Title: Protein composition of untreated human red blood cells (1 to 231 of 927)

Red blood cells from healthy human donors were pelleted by centrifugation and analysed as whole cells by label-free DIA mass spectrometry. These untreated cells are the controls in a study of cantharidin, a blister-beetle toxin that inhibits the serine/threonine protein phosphatases PP1 and PP2A. Mature erythrocytes lack a nucleus and organelles, so their proteome is dominated by hemoglobin, membrane-skeleton and antioxidant proteins.

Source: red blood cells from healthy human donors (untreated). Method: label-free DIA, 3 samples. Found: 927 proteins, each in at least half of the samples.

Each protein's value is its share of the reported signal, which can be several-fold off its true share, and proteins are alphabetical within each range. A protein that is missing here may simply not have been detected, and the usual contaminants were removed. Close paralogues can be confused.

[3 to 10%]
Carbonic anhydrase 1 (CA1) [P00915]; Hemoglobin subunit alpha (HBA1) [P69905]; Hemoglobin subunit beta (HBB) [P68871]; Peroxiredoxin-2 (PRDX2) [P32119].

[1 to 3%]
Flavin reductase (NADPH) (BLVRB) [P30043]; Carbonic anhydrase 2 (CA2) [P00918]; Catalase (CAT) [P04040]; Glyceraldehyde-3-phosphate dehydrogenase (GAPDH) [P04406]; Peroxiredoxin-1 (PRDX1) [Q06830]; Protein S100-A6 (S100A6) [P06703]; Methanethiol oxidase (SELENBP1) [Q13228]; Band 3 anion transport protein (SLC4A1) [P02730]; Polyubiquitin-B (UBB/UBC/RPS27A/…) [P0CG47].

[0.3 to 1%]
Actin, cytoplasmic 1 (ACTB/ACTG1) [P60709]; Adenylate kinase isoenzyme 1 (AK1) [P00568]; Delta-aminolevulinic acid dehydratase (ALAD) [P13716]; Ankyrin-1 (ANK1) [P16157]; Bisphosphoglycerate mutase (BPGM) [P07738]; Protein 4.2 (EPB42) [P16452]; Glutathione S-transferase omega-1 (GSTO1) [P78417]; L-lactate dehydrogenase B chain (LDHB) [P07195]; Purine nucleoside phosphorylase (PNP) [P00491]; Peptidyl-prolyl cis-trans isomerase A (PPIA) [P62937]; Peroxiredoxin-6 (PRDX6) [P30041]; GTP-binding nuclear protein Ran (RAN) [P62826]; Protein S100-A4 (S100A4) [P26447]; Solute carrier family 2, facilitated glucose transporter member 1 (SLC2A1) [P11166]; Spectrin alpha chain, erythrocytic 1 (SPTA1) [P02549]; Spectrin beta chain, erythrocytic (SPTB) [P11277]; Stomatin (STOM) [P27105]; Thioredoxin (TXN) [P10599].

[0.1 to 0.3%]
Low molecular weight phosphotyrosine protein phosphatase (ACP1) [P24666]; Beta-actin-like protein 2 (ACTBL2) [Q562R1]; Alpha-adducin (ADD1) [P35611]; Beta-adducin (ADD2) [P35612]; Adenosylhomocysteinase (AHCY) [P23526]; Alpha-hemoglobin-stabilizing protein (AHSP) [Q9NZD4]; Aldehyde dehydrogenase 1A1 (ALDH1A1) [P00352]; Fructose-bisphosphate aldolase A (ALDOA) [P04075]; Acylamino-acid-releasing enzyme (APEH) [P13798]; Biliverdin reductase A (BLVRA) [P53004]; Complement C3 (C3) [P01024]; Cullin-associated NEDD8-dissociated protein 1 (CAND1) [Q86VP6]; Calpain-1 catalytic subunit (CAPN1) [P07384]; Calpastatin (CAST) [P20810]; Cofilin-1 (CFL1) [P23528]; D-dopachrome decarboxylase (DDT) [P30046]; Neutrophil defensin 1 (DEFA1/DEFA3) [P59665]; Dematin (DMTN) [Q08495]; Eukaryotic translation initiation factor 5A-1 (EIF5A) [P63241].
Alpha-enolase (ENO1) [P06733]; Protein 4.1 (EPB41) [P11171]; S-formylglutathione hydrolase (ESD) [P10768]; F-box only protein 7 (FBXO7) [Q9Y3I1]; Glutamate--cysteine ligase catalytic subunit (GCLC) [P48506]; Rab GDP dissociation inhibitor alpha (GDI1) [P31150]; Rab GDP dissociation inhibitor beta (GDI2) [P50395]; GDP-L-fucose synthase (GFUS) [Q13630]; Lactoylglutathione lyase (GLO1) [Q04760]; Glutathione peroxidase 1 (GPX1) [P07203]; Hemoglobin subunit epsilon (HBE1) [P02100]; Hemoglobin subunit theta-1 (HBQ1) [P09105]; Hemoglobin subunit zeta (HBZ) [P02008]; Hypoxanthine-guanine phosphoribosyltransferase (HPRT1) [P00492]; Heat shock protein HSP 90-alpha (HSP90AA1) [P07900]; Heat shock 70 kDa protein 1A (HSPA1A/HSPA1B) [P0DMV8]; Heat shock cognate 71 kDa protein (HSPA8) [P11142]; L-lactate dehydrogenase A chain (LDHA) [P00338]; Malate dehydrogenase, cytoplasmic (MDH1) [P40925].
55 kDa erythrocyte membrane protein (MPP1) [Q00013]; Nucleoside diphosphate kinase A (NME1) [P15531]; Nucleoside diphosphate kinase B (NME2) [P22392]; Immunoglobulin kappa light chain (P0DOX7); Parkinson disease protein 7 (PARK7) [Q99497]; Protein-L-isoaspartate(D-aspartate) O-methyltransferase (PCMT1) [P22061]; Phosphatidylethanolamine-binding protein 1 (PEBP1) [P30086]; 6-phosphogluconate dehydrogenase, decarboxylating (PGD) [P52209]; Phosphoglycerate kinase 1 (PGK1) [P00558]; Proteasome activator complex subunit 1 (PSME1) [Q06323]; Serine/threonine-protein phosphatase 2A activator (PTPA) [Q15257]; Ras-related protein Rab-1B (RAB1B) [Q9H0U4]; Ammonium transporter Rh type A (RHAG) [Q02094]; Ribonuclease inhibitor (RNH1) [P13489]; Ribose-5-phosphate isomerase (RPIA) [P49247]; Alpha-1-antitrypsin (SERPINA1) [P01009]; SH3 domain-binding glutamic acid-rich-like protein 3 (SH3BGRL3) [Q9H299]; Alpha-synuclein (SNCA) [P37840]; Superoxide dismutase [Cu-Zn] (SOD1) [P00441].
Hsc70-interacting protein (ST13) [P50502]; Transaldolase (TALDO1) [P37837]; Protein-glutamine gamma-glutamyltransferase 2 (TGM2) [P21980]; Triosephosphate isomerase (TPI1) [P60174]; Tropomyosin alpha-3 chain (TPM3) [P06753]; Ubiquitin-like modifier-activating enzyme 1 (UBA1) [P22314]; Ubiquitin-conjugating enzyme E2 N (UBE2N) [P61088]; Ubiquitin-conjugating enzyme E2 variant 1 (UBE2V1) [Q13404]; Ubiquitin carboxyl-terminal hydrolase 14 (USP14) [P54578]; Transitional endoplasmic reticulum ATPase (VCP) [P55072]; 14-3-3 protein beta/alpha (YWHAB) [P31946]; 14-3-3 protein epsilon (YWHAE) [P62258].

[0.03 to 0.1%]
Alpha-2-macroglobulin (A2M) [P01023]; ATP-binding cassette sub-family B member 6 (ABCB6) [Q9NP58]; Acetyl-CoA acetyltransferase, cytosolic (ACAT2) [Q9BWD1]; ATP-citrate synthase (ACLY) [P53396]; Adenylosuccinate lyase (ADSL) [P30566]; Annexin A7 (ANXA7) [P20073]; Adenine phosphoribosyltransferase (APRT) [P07741]; ADP-ribosylation factor 1 (ARF1) [P84077]; Rho GDP-dissociation inhibitor 1 (ARHGDIA) [P52565]; Bifunctional purine biosynthesis protein ATIC (ATIC) [P31939]; Bleomycin hydrolase (BLMH) [Q13867]; Carbonic anhydrase 3 (CA3) [P07451]; Calmodulin-1 (CALM1/CALM2/CALM3) [P0DP23]; Calpain small subunit 1 (CAPNS1) [P04632]; Calcium-regulated heat-stable protein 1 (CARHSP1) [Q9Y2V2]; Carbonyl reductase [NADPH] 1 (CBR1) [P16152]; Copper chaperone for superoxide dismutase (CCS) [O14618]; T-complex protein 1 subunit beta (CCT2) [P78371].
T-complex protein 1 subunit gamma (CCT3) [P49368]; T-complex protein 1 subunit delta (CCT4) [P50991]; T-complex protein 1 subunit epsilon (CCT5) [P48643]; T-complex protein 1 subunit zeta (CCT6A) [P40227]; T-complex protein 1 subunit eta (CCT7) [Q99832]; T-complex protein 1 subunit theta (CCT8) [P50990]; Leukocyte surface antigen CD47 (CD47) [Q08722]; Chloride intracellular channel protein 1 (CLIC1) [O00299]; Clathrin heavy chain 1 (CLTC) [Q00610]; COP9 signalosome complex subunit 4 (COPS4) [Q9BT78]; Cystatin-B (CSTB) [P04080]; Protein DDI1 homolog 2 (DDI2) [Q5TDH0]; Dynamin-2 (DNM2) [P50570]; Elongation factor 1-alpha 1 (EEF1A1/EEF1A1P5) [P68104]; Eukaryotic initiation factor 4A-I (EIF4A1) [P60842]; Fumarylacetoacetase (FAH) [P16930]; Fibrinogen alpha chain (FGA) [P02671]; Fibrinogen beta chain (FGB) [P02675].
Fibrinogen gamma chain (FGG) [P02679]; Flotillin-1 (FLOT1) [O75955]; Flotillin-2 (FLOT2) [Q14254]; GTPase-activating protein and VPS9 domain-containing protein 1 (GAPVD1) [Q14C86]; Vitamin D-binding protein (GC) [P02774]; Glutamate--cysteine ligase regulatory subunit (GCLM) [P48507]; Glyoxalase domain-containing protein 4 (GLOD4) [Q9HC38]; Glutaredoxin-1 (GLRX) [P35754]; Glutaredoxin-3 (GLRX3) [O76003]; GMP reductase 1 (GMPR) [P36959]; Aspartate aminotransferase, cytoplasmic (GOT1) [P17174]; Glucose-6-phosphate isomerase (GPI) [P06744]; Glutathione reductase, mitochondrial (GSR) [P00390]; Glutathione synthetase (GSS) [P48637]; Glutathione S-transferase A3 (GSTA3) [Q16772]; Histone H2A type 1-B/E (H2AC4/H2AC11/H2AX/…) [P04908]; Hydroxyacylglutathione hydrolase, mitochondrial (HAGH) [Q16775]; Heme-binding protein 1 (HEBP1) [Q9NRV9].
Porphobilinogen deaminase (HMBS) [P08397]; Haptoglobin (HP) [P00738]; Heat shock 70 kDa protein 4 (HSPA4) [P34932]; Immunoglobulin heavy constant alpha 1 (IGHA1) [P01876]; Immunoglobulin heavy constant gamma 2 (IGHG2) [P01859]; Immunoglobulin kappa variable 3-15 (IGKV3-15) [P01624]; Immunoglobulin lambda-like polypeptide 5 (IGLL5) [B9A064]; Importin subunit beta-1 (KPNB1) [Q14974]; LIM and SH3 domain protein 1 (LASP1) [Q14847]; Plastin-2 (LCP1) [P13796]; Leukotriene A-4 hydrolase (LTA4H) [P09960]; Latexin (LXN) [Q9BS40]; Macrophage migration inhibitory factor (MIF) [P14174]; 3-mercaptopyruvate sulfurtransferase (MPST) [P25325]; Alpha-soluble NSF attachment protein (NAPA) [P54920]; Nicotinate phosphoribosyltransferase (NAPRT) [Q6XQN6]; NIF3-like protein 1 (NIF3L1) [Q9GZT8]; NSFL1 cofactor p47 (NSFL1C) [Q9UNZ2].
Nuclear transport factor 2 (NUTF2) [P61970]; Obg-like ATPase 1 (OLA1) [Q9NTK5]; Alpha-1-acid glycoprotein 2 (ORM2) [P19652]; Immunoglobulin mu heavy chain (P0DOX6); Proliferation-associated protein 2G4 (PA2G4) [Q9UQ80]; Platelet-activating factor acetylhydrolase IB subunit alpha1 (PAFAH1B3) [Q15102]; Bifunctional phosphoribosylaminoimidazole carboxylase/phosphoribosylaminoimidazole succinocarboxamide synthetase (PAICS) [P22234]; ATP-dependent 6-phosphofructokinase, liver type (PFKL) [P17858]; Phosphoglycerate mutase 1 (PGAM1) [P18669]; 6-phosphogluconolactonase (PGLS) [O95336]; Phosphopentomutase (PGM2) [Q96G03]; Glucose 1,6-bisphosphate synthase (PGM2L1) [Q6PCE3]; PITH domain-containing protein 1 (PITHD1) [Q9GZP4]; Pyruvate kinase PKLR (PKLR) [P30613]; Pyruvate kinase PKM (PKM) [P14618]; Serine/threonine-protein phosphatase 2A catalytic subunit beta isoform (PPP2CB) [P62714]; Serine/threonine-protein phosphatase 2A 65 kDa regulatory subunit A alpha isoform (PPP2R1A) [P30153]; Ribose-phosphate pyrophosphokinase 1 (PRPS1) [P60891].
Phosphoribosyl pyrophosphate synthase-associated protein 2 (PRPSAP2) [O60256]; Proteasome subunit alpha type-2 (PSMA2) [P25787]; Proteasome subunit alpha type-3 (PSMA3) [P25788]; Proteasome subunit alpha type-5 (PSMA5) [P28066]; Proteasome subunit alpha type-6 (PSMA6) [P60900]; Proteasome subunit alpha type-7 (PSMA7) [O14818]; Proteasome subunit beta type-1 (PSMB1) [P20618]; Proteasome subunit beta type-2 (PSMB2) [P49721]; Proteasome subunit beta type-3 (PSMB3) [P49720]; Proteasome subunit beta type-6 (PSMB6) [P28072]; Proteasome subunit beta type-7 (PSMB7) [Q99436]; 26S proteasome regulatory subunit 6A (PSMC3) [P17980]; 26S proteasome non-ATPase regulatory subunit 2 (PSMD2) [Q13200]; 26S proteasome non-ATPase regulatory subunit 5 (PSMD5) [Q16401]; Proteasome activator complex subunit 2 (PSME2) [Q9UL46]; Proteasome inhibitor PI31 subunit (PSMF1) [Q92530]; Ras-related protein Rab-5A (RAB5A) [P20339]; Ras-related protein Rab-6A (RAB6A) [P20340].
Ras-related C3 botulinum toxin substrate 1 (RAC1) [P63000]; UV excision repair protein RAD23 homolog A (RAD23A) [P54725]; Ras-related protein Rap-1b (RAP1B) [P61224]; Ras-related protein Rap-2b (RAP2B) [P61225]; Radixin (RDX) [P35241]; Blood group Rh(CE) polypeptide (RHCE) [P18577]; E3 ubiquitin-protein ligase RNF123 (RNF123) [Q5XPI4]; Adapter SH3BGRL (SH3BGRL) [O75368]; Sorcin (SRI) [P30626]; Stress-induced-phosphoprotein 1 (STIP1) [P31948]; Transport and Golgi organization protein 2 homolog (TANGO2) [Q6ICL3]; Tubulin-specific chaperone A (TBCA) [O75347]; Tubulin-folding cofactor B (TBCB) [Q99426]; Transketolase (TKT) [P29401]; Tropomodulin-1 (TMOD1) [P28289]; Tripeptidyl-peptidase 2 (TPP2) [P29144]; Ubiquitin-associated domain-containing protein 1 (UBAC1) [Q9BSL1]; Ubiquitin-conjugating enzyme E2 L3 (UBE2L3) [P68036].
Ubiquitin-conjugating enzyme E2 variant 2 (UBE2V2) [Q15819]; Ubiquitin carboxyl-terminal hydrolase 15 (USP15) [Q9Y4E8]; Ubiquitin carboxyl-terminal hydrolase 5 (USP5) [P45974]; Ubiquitin thioesterase OTU1 (YOD1) [Q5VVQ6]; 14-3-3 protein zeta/delta (YWHAZ) [P63104].

Beyond hemoglobin, the most abundant proteins are peroxiredoxin-2 and carbonic anhydrase 1, followed by the band 3 anion exchanger, catalase and carbonic anhydrase 2. Band 3, spectrin, ankyrin-1 and protein 4.2 represent the membrane and its skeleton. An immunoglobulin kappa fragment, apolipoprotein C-II and corticosteroid-binding globulin come from plasma left with the pelleted cells rather than from the erythrocytes themselves. Values are each protein's share of total measured intensity, not absolute amounts.